**VC_1195 (Lipoprotein, putative), Vibrio cholerae**

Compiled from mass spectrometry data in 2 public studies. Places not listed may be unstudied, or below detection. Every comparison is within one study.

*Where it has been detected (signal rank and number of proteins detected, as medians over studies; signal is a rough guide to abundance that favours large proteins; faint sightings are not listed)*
cultured cells: rank 690 of 2200 (1 study)

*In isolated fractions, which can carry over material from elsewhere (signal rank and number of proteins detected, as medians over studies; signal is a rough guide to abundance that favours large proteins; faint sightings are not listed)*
cultured cells, membranes: rank 320 of 1700 (1 study)

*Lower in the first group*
rpoN knockout vs wild type — Vibrio cholerae cells — 1.4-fold (n=4)